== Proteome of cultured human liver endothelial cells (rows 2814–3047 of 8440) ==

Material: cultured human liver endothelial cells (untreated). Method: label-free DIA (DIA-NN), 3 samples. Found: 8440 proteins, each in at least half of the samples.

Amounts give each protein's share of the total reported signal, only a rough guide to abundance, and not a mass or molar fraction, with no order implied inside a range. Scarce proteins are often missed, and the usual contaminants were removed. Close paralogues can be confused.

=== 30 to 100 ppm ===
{"Gene name": "AASS", "Description": "Alpha-aminoadipic semialdehyde synthase, mitochondrial"}
{"Gene name": "ABCF3", "Description": "ATP-binding cassette sub-family F member 3"}
{"Gene name": "ACADSB", "Description": "Short/branched chain specific acyl-CoA dehydrogenase, mitochondrial"}
{"Gene name": "AGA", "Description": "N(4)-(beta-N-acetylglucosaminyl)-L-asparaginase"}
{"Gene name": "AGPAT2", "Description": "1-acyl-sn-glycerol-3-phosphate acyltransferase beta"}
{"Gene name": "ANO6", "Description": "Anoctamin-6"}
{"Gene name": "AP1S2", "Description": "AP-1 complex subunit sigma-2"}
{"Gene name": "APOL2", "Description": "Apolipoprotein L2"}
{"Gene name": "ARFIP1", "Description": "Arfaptin-1"}
{"Gene name": "ASCC2", "Description": "Activating signal cointegrator 1 complex subunit 2"}
{"Gene name": "ATM", "Description": "Serine-protein kinase ATM"}
{"Gene name": "ATP6V1D", "Description": "V-type proton ATPase subunit D"}
{"Gene name": "ATXN7L3B", "Description": "Ataxin-7-like protein 3B"}
{"Gene name": "B4GALT1", "Description": "Beta-1,4-galactosyltransferase 1"}
{"Gene name": "BCL10", "Description": "B-cell lymphoma/leukemia 10"}
{"Gene name": "C11orf54", "Description": "Ester hydrolase C11orf54"}
{"Gene name": "CACNA2D1", "Description": "Voltage-dependent calcium channel subunit alpha-2/delta-1"}
{"Gene name": "CARD19", "Description": "Caspase recruitment domain-containing protein 19"}
{"Gene name": "CCDC25", "Description": "Coiled-coil domain-containing protein 25"}
{"Gene name": "CDC42EP1", "Description": "Cdc42 effector protein 1"}
{"Gene name": "CDC42EP2", "Description": "Cdc42 effector protein 2"}
{"Gene name": "CDC73", "Description": "Parafibromin"}
{"Gene name": "CHLSN", "Description": "Protein cholesin"}
{"Gene name": "CIAO1", "Description": "Probable cytosolic iron-sulfur protein assembly protein CIAO1"}
{"Gene name": "CLCC1", "Description": "Chloride channel CLIC-like protein 1"}
{"Gene name": "CLDN5", "Description": "Claudin-5"}
{"Gene name": "COMMD8", "Description": "COMM domain-containing protein 8"}
{"Gene name": "COMMD9", "Description": "COMM domain-containing protein 9"}
{"Gene name": "CPNE2", "Description": "Copine-2"}
{"Gene name": "CRYAB", "Description": "Alpha-crystallin B chain"}
{"Gene name": "CSTF3", "Description": "Cleavage stimulation factor subunit 3"}
{"Gene name": "CTBP2", "Description": "C-terminal-binding protein 2"}
{"Gene name": "CTPS2", "Description": "CTP synthase 2"}
{"Gene name": "CYP51A1", "Description": "Lanosterol 14-alpha demethylase"}
{"Gene name": "DCTD", "Description": "Deoxycytidylate deaminase"}
{"Gene name": "DDX54", "Description": "ATP-dependent RNA helicase DDX54"}
{"Gene name": "DNAJB6", "Description": "DnaJ homolog subfamily B member 6"}
{"Gene name": "DNAJC19", "Description": "Mitochondrial import inner membrane translocase subunit TIM14"}
{"Gene name": "DOCK4", "Description": "Dedicator of cytokinesis protein 4"}
{"Gene name": "DOHH", "Description": "Deoxyhypusine hydroxylase"}
{"Gene name": "DPM3", "Description": "Dolichol-phosphate mannosyltransferase subunit 3"}
{"Gene name": "EIF2B2", "Description": "Translation initiation factor eIF2B subunit beta"}
{"Gene name": "ELMO2", "Description": "Engulfment and cell motility protein 2"}
{"Gene name": "EML3", "Description": "Echinoderm microtubule-associated protein-like 3"}
{"Gene name": "ENDOG", "Description": "Endonuclease G, mitochondrial"}
{"Gene name": "ENOPH1", "Description": "Enolase-phosphatase E1"}
{"Gene name": "EOGT", "Description": "EGF domain-specific O-linked N-acetylglucosamine transferase"}
{"Gene name": "EXOC1", "Description": "Exocyst complex component 1"}
{"Gene name": "EXOC5", "Description": "Exocyst complex component 5"}
{"Gene name": "EXOC6B", "Description": "Exocyst complex component 6B"}
{"Gene name": "FMNL2", "Description": "Formin-like protein 2"}
{"Gene name": "FOCAD", "Description": "Focadhesin"}
{"Gene name": "FRMD8", "Description": "FERM domain-containing protein 8"}
{"Gene name": "GALNT7", "Description": "N-acetylgalactosaminyltransferase 7"}
{"Gene name": "GNPDA2", "Description": "Glucosamine-6-phosphate deaminase 2"}
{"Gene name": "GOLPH3L", "Description": "Golgi phosphoprotein 3-like"}
{"Gene name": "HAPLN3", "Description": "Hyaluronan and proteoglycan link protein 3"}
{"Gene name": "HCCS", "Description": "Holocytochrome c-type synthase"}
{"Gene name": "HDHD2", "Description": "Haloacid dehalogenase-like hydrolase domain-containing protein 2"}
{"Gene name": "HK2", "Description": "Hexokinase-2"}
{"Gene name": "HNRNPLL", "Description": "Heterogeneous nuclear ribonucleoprotein L-like"}
{"Gene name": "HSPB6", "Description": "Heat shock protein beta-6"}
{"Gene name": "HYAL2", "Description": "Hyaluronidase-2"}
{"Gene name": "IDI1", "Description": "Isopentenyl-diphosphate Delta-isomerase 1"}
{"Gene name": "ITPRIP", "Description": "Inositol 1,4,5-trisphosphate receptor-interacting protein"}
{"Gene name": "L3HYPDH", "Description": "Trans-3-hydroxy-L-proline dehydratase"}
{"Gene name": "LIPA", "Description": "Lysosomal acid lipase/cholesteryl ester hydrolase"}
{"Gene name": "LSM2", "Description": "U6 snRNA-associated Sm-like protein LSm2"}
{"Gene name": "LSM5", "Description": "U6 snRNA-associated Sm-like protein LSm5"}
{"Gene name": "LYPLAL1", "Description": "Lysophospholipase-like protein 1"}
{"Gene name": "M6PR", "Description": "Cation-dependent mannose-6-phosphate receptor"}
{"Gene name": "MACROD1", "Description": "ADP-ribose glycohydrolase MACROD1"}
{"Gene name": "MAN2A1", "Description": "Alpha-mannosidase 2"}
{"Gene name": "MAN2C1", "Description": "Alpha-mannosidase 2C1"}
{"Gene name": "MAP1LC3B2/MAP1LC3B", "Description": "Microtubule-associated protein 1 light chain 3 beta 2"}
{"Gene name": "MCU", "Description": "Calcium uniporter protein, mitochondrial"}
{"Gene name": "METTL26", "Description": "Methyltransferase-like 26"}
{"Gene name": "MFGE8", "Description": "Lactadherin"}
{"Gene name": "MGARP", "Description": "Protein MGARP"}
{"Gene name": "MOV10", "Description": "Helicase MOV-10"}
{"Gene name": "MPC2", "Description": "Mitochondrial pyruvate carrier 2"}
{"Gene name": "MPI", "Description": "Mannose-6-phosphate isomerase"}
{"Gene name": "MPP1", "Description": "55 kDa erythrocyte membrane protein"}
{"Gene name": "MRPL55", "Description": "Large ribosomal subunit protein mL55"}
{"Gene name": "MRPL9", "Description": "Large ribosomal subunit protein bL9m"}
{"Gene name": "MRPS24", "Description": "Small ribosomal subunit protein uS3m"}
{"Gene name": "MRPS33", "Description": "Small ribosomal subunit protein mS33"}
{"Gene name": "MRPS6", "Description": "Small ribosomal subunit protein bS6m"}
{"Gene name": "MRPS7", "Description": "Small ribosomal subunit protein uS7m"}
{"Gene name": "MSRB3", "Description": "Methionine-R-sulfoxide reductase B3"}
{"Gene name": "MTCH1", "Description": "Mitochondrial carrier homolog 1"}
{"Gene name": "MTMR2", "Description": "Phosphatidylinositol-3,5-bisphosphate 3-phosphatase MTMR2"}
{"Gene name": "MTR", "Description": "Methionine synthase"}
{"Gene name": "MYCBP2", "Description": "E3 ubiquitin-protein ligase MYCBP2"}
{"Gene name": "MYO1E", "Description": "Unconventional myosin-Ie"}
{"Gene name": "NAA50", "Description": "N-alpha-acetyltransferase 50"}
{"Gene name": "NADSYN1", "Description": "Glutamine-dependent NAD(+) synthetase"}
{"Gene name": "NCBP2", "Description": "Nuclear cap-binding protein subunit 2"}
{"Gene name": "NDUFB7", "Description": "NADH dehydrogenase [ubiquinone] 1 beta subcomplex subunit 7"}
{"Gene name": "NEDD4L", "Description": "E3 ubiquitin-protein ligase NEDD4-like"}
{"Gene name": "NEK7", "Description": "Serine/threonine-protein kinase Nek7"}
{"Gene name": "NENF", "Description": "Neudesin"}
{"Gene name": "NHERF1", "Description": "Na(+)/H(+) exchange regulatory cofactor NHE-RF1"}
{"Gene name": "NOSIP", "Description": "Nitric oxide synthase-interacting protein"}
{"Gene name": "NR2F1/NR2F2", "Description": "COUP transcription factor 1"}
{"Gene name": "NSA2", "Description": "Ribosome biogenesis protein NSA2 homolog"}
{"Gene name": "NUP188", "Description": "Nucleoporin NUP188"}
{"Gene name": "OPTN", "Description": "Optineurin"}
{"Gene name": "OSBPL9", "Description": "Oxysterol-binding protein-related protein 9"}
{"Gene name": "PARVB", "Description": "Beta-parvin"}
{"Gene name": "PHF2", "Description": "Lysine-specific demethylase PHF2"}
{"Gene name": "PIGS", "Description": "GPI-anchor transamidase component PIGS"}
{"Gene name": "PKLR", "Description": "Pyruvate kinase PKLR"}
{"Gene name": "POLDIP3", "Description": "Polymerase delta-interacting protein 3"}
{"Gene name": "POLR2I", "Description": "DNA-directed RNA polymerase II subunit RPB9"}
{"Gene name": "POP1", "Description": "Ribonucleases P/MRP protein subunit POP1"}
{"Gene name": "PRKAA2/PRKAA1", "Description": "5'-AMP-activated protein kinase catalytic subunit alpha-2"}
{"Gene name": "PRKCA", "Description": "Protein kinase C alpha type"}
{"Gene name": "PTCD3", "Description": "Small ribosomal subunit protein mS39"}
{"Gene name": "PTDSS1", "Description": "Phosphatidylserine synthase 1"}
{"Gene name": "PTDSS2", "Description": "Phosphatidylserine synthase 2"}
{"Gene name": "PTGES2", "Description": "Prostaglandin E synthase 2"}
{"Gene name": "PUS7", "Description": "Pseudouridylate synthase 7 homolog"}
{"Gene name": "PWP1", "Description": "Periodic tryptophan protein 1 homolog"}
{"Gene name": "PYM1", "Description": "Partner of Y14 and mago"}
{"Gene name": "RABAC1", "Description": "Prenylated Rab acceptor protein 1"}
{"Gene name": "RAD50", "Description": "DNA repair protein RAD50"}
{"Gene name": "RAPH1", "Description": "Ras-associated and pleckstrin homology domains-containing protein 1"}
{"Gene name": "RMDN1", "Description": "Regulator of microtubule dynamics protein 1"}
{"Gene name": "RNF31", "Description": "E3 ubiquitin-protein ligase RNF31"}
{"Gene name": "RPL26L1", "Description": "Ribosomal protein uL24-like"}
{"Gene name": "RPL7L1", "Description": "Ribosomal protein uL30-like"}
{"Gene name": "RRM1", "Description": "Ribonucleoside-diphosphate reductase large subunit"}
{"Gene name": "RRP1", "Description": "Ribosomal RNA processing protein 1 homolog A"}
{"Gene name": "SCAF11", "Description": "Protein SCAF11"}
{"Gene name": "SELENOM", "Description": "Selenoprotein M"}
{"Gene name": "SLC25A12", "Description": "Electrogenic aspartate/glutamate antiporter SLC25A12, mitochondrial"}
{"Gene name": "SLC27A4", "Description": "Long-chain fatty acid transport protein 4"}
{"Gene name": "SLC44A1", "Description": "Choline transporter-like protein 1"}
{"Gene name": "SMAD1/SMAD5", "Description": "Mothers against decapentaplegic homolog 1"}
{"Gene name": "SMAP1", "Description": "Stromal membrane-associated protein 1"}
{"Gene name": "SNAP29", "Description": "Synaptosomal-associated protein 29"}
{"Gene name": "SNX27", "Description": "Sorting nexin-27"}
{"Gene name": "SRPK1", "Description": "SRSF protein kinase 1"}
{"Gene name": "STAG1", "Description": "Cohesin subunit SA-1"}
{"Gene name": "STAT5A/STAT5B", "Description": "Signal transducer and activator of transcription 5A"}
{"Gene name": "STRIP1", "Description": "Striatin-interacting protein 1"}
{"Gene name": "STX5", "Description": "Syntaxin-5"}
{"Gene name": "STX8", "Description": "Syntaxin-8"}
{"Gene name": "STXBP1", "Description": "Syntaxin-binding protein 1"}
{"Gene name": "SULT1A3/SULT1A4", "Description": "Sulfotransferase 1A3"}
{"Gene name": "SYAP1", "Description": "Synapse-associated protein 1"}
{"Gene name": "TEK", "Description": "Angiopoietin-1 receptor"}
{"Gene name": "TGFB1I1", "Description": "Transforming growth factor beta-1-induced transcript 1 protein"}
{"Gene name": "TIMM9", "Description": "Mitochondrial import inner membrane translocase subunit Tim9"}
{"Gene name": "TIMP3", "Description": "Metalloproteinase inhibitor 3"}
{"Gene name": "TPRKB", "Description": "EKC/KEOPS complex subunit TPRKB"}
{"Gene name": "TRA2A", "Description": "Transformer-2 protein homolog alpha"}
{"Gene name": "TSC22D4", "Description": "TSC22 domain family protein 4"}
{"Gene name": "TSSC4", "Description": "U5 small nuclear ribonucleoprotein TSSC4"}
{"Gene name": "UCKL1", "Description": "Uridine-cytidine kinase-like 1"}
{"Gene name": "UPF2", "Description": "Regulator of nonsense transcripts 2"}
{"Gene name": "USP8", "Description": "Ubiquitin carboxyl-terminal hydrolase 8"}
{"Gene name": "VPS26C", "Description": "Vacuolar protein sorting-associated protein 26C"}
{"Gene name": "WASH6P", "Description": "WAS protein family homolog 6"}
{"Gene name": "WASHC5", "Description": "WASH complex subunit 5"}
{"Gene name": "YAP1", "Description": "Transcriptional coactivator YAP1"}
{"Gene name": "YIF1A", "Description": "Protein YIF1A"}
{"Gene name": "YLPM1", "Description": "YLP motif-containing protein 1"}
{"Gene name": "ZNF598", "Description": "E3 ubiquitin-protein ligase ZNF598"}

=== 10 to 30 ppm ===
{"Symbol": "ABHD16A", "Description": "Phosphatidylserine lipase ABHD16A"}
{"Symbol": "ACACA", "Description": "Acetyl-CoA carboxylase 1"}
{"Symbol": "ACOX3", "Description": "Peroxisomal acyl-coenzyme A oxidase 3"}
{"Symbol": "APOO", "Description": "MICOS complex subunit MIC26"}
{"Symbol": "ATXN3", "Description": "Ataxin-3"}
{"Symbol": "CDK17", "Description": "Cyclin-dependent kinase 17"}
{"Symbol": "CDK9", "Description": "Cyclin-dependent kinase 9"}
{"Symbol": "CLPTM1L", "Description": "Lipid scramblase CLPTM1L"}
{"Symbol": "COA4", "Description": "Cytochrome c oxidase assembly factor 4 homolog, mitochondrial"}
{"Symbol": "COG7", "Description": "Conserved oligomeric Golgi complex subunit 7"}
{"Symbol": "CPSF2", "Description": "Cleavage and polyadenylation specificity factor subunit 2"}
{"Symbol": "CPTP", "Description": "Ceramide-1-phosphate transfer protein"}
{"Symbol": "CUL5", "Description": "Cullin-5"}
{"Symbol": "DDX3Y", "Description": "ATP-dependent RNA helicase DDX3Y"}
{"Symbol": "DNMBP", "Description": "Dynamin-binding protein"}
{"Symbol": "DRG2", "Description": "Developmentally-regulated GTP-binding protein 2"}
{"Symbol": "ERC1", "Description": "ELKS/Rab6-interacting/CAST family member 1"}
{"Symbol": "EXOSC3", "Description": "Exosome complex component RRP40"}
{"Symbol": "EXOSC4", "Description": "Exosome complex component RRP41"}
{"Symbol": "FLT4", "Description": "Vascular endothelial growth factor receptor 3"}
{"Symbol": "GABARAPL2", "Description": "Gamma-aminobutyric acid receptor-associated protein-like 2"}
{"Symbol": "GOLM2", "Description": "Protein GOLM2"}
{"Symbol": "GRAMD1C", "Description": "Protein Aster-C"}
{"Symbol": "ITPRID2", "Description": "Protein ITPRID2"}
{"Symbol": "IWS1", "Description": "Protein IWS1 homolog"}
{"Symbol": "KIFBP", "Description": "KIF-binding protein"}
{"Symbol": "LRRC32", "Description": "Transforming growth factor beta activator LRRC32"}
{"Symbol": "MATN2", "Description": "Matrilin-2"}
{"Symbol": "METTL1", "Description": "tRNA (guanine-N(7)-)-methyltransferase"}
{"Symbol": "MRPL14", "Description": "Large ribosomal subunit protein uL14m"}
{"Symbol": "MRPL40", "Description": "Large ribosomal subunit protein mL40"}
{"Symbol": "MRPS23", "Description": "Small ribosomal subunit protein mS23"}
{"Symbol": "NDUFA3", "Description": "NADH dehydrogenase [ubiquinone] 1 alpha subcomplex subunit 3"}
{"Symbol": "NOB1", "Description": "RNA-binding protein NOB1"}
{"Symbol": "NOL7", "Description": "U3 small nucleolar RNA-associated protein NOL7"}
{"Symbol": "NUDT4B/NUDT11/NUDT4", "Description": "Diphosphoinositol polyphosphate phosphohydrolase NUDT4B"}
{"Symbol": "PCK2", "Description": "Phosphoenolpyruvate carboxykinase [GTP], mitochondrial"}
{"Symbol": "PDE12", "Description": "2',5'-phosphodiesterase 12"}
{"Symbol": "PDP1", "Description": "[Pyruvate dehydrogenase [acetyl-transferring]]-phosphatase 1, mitochondrial"}
{"Symbol": "PKN2", "Description": "Serine/threonine-protein kinase N2"}
{"Symbol": "POLR2C", "Description": "DNA-directed RNA polymerase II subunit RPB3"}
{"Symbol": "PRKAG1", "Description": "5'-AMP-activated protein kinase subunit gamma-1"}
{"Symbol": "PRPF38A", "Description": "Pre-mRNA-splicing factor 38A"}
{"Symbol": "PRRC2C", "Description": "Protein PRRC2C"}
{"Symbol": "PRXL2B", "Description": "Prostamide/prostaglandin F synthase"}
{"Symbol": "PUM1", "Description": "Pumilio homolog 1"}
{"Symbol": "RBM22", "Description": "Pre-mRNA-splicing factor RBM22"}
{"Symbol": "RNMT", "Description": "mRNA cap guanine-N(7) methyltransferase"}
{"Symbol": "SHFL", "Description": "Shiftless antiviral inhibitor of ribosomal frameshifting protein"}
{"Symbol": "SLAIN2", "Description": "SLAIN motif-containing protein 2"}
{"Symbol": "SPHK1", "Description": "Sphingosine kinase 1"}
{"Symbol": "STK10", "Description": "Serine/threonine-protein kinase 10"}
{"Symbol": "TIMM44", "Description": "Mitochondrial import inner membrane translocase subunit TIM44"}
{"Symbol": "TNFRSF10B", "Description": "Tumor necrosis factor receptor superfamily member 10B"}
{"Symbol": "TRIP12", "Description": "E3 ubiquitin-protein ligase TRIP12"}
{"Symbol": "TXN2", "Description": "Thioredoxin, mitochondrial"}
{"Symbol": "UBAP2", "Description": "Ubiquitin-associated protein 2"}
{"Symbol": "UBE2A", "Description": "Ubiquitin-conjugating enzyme E2 A"}
{"Symbol": "UTP15", "Description": "U3 small nucleolar RNA-associated protein 15 homolog"}
{"Symbol": "VAMP8", "Description": "Vesicle-associated membrane protein 8"}
{"Symbol": "VPS33A", "Description": "Vacuolar protein sorting-associated protein 33A"}
{"Symbol": "VPS51", "Description": "Vacuolar protein sorting-associated protein 51 homolog"}
{"Symbol": "WDR5", "Description": "WD repeat-containing protein 5"}
{"Symbol": "YME1L1", "Description": "ATP-dependent zinc metalloprotease YME1L1"}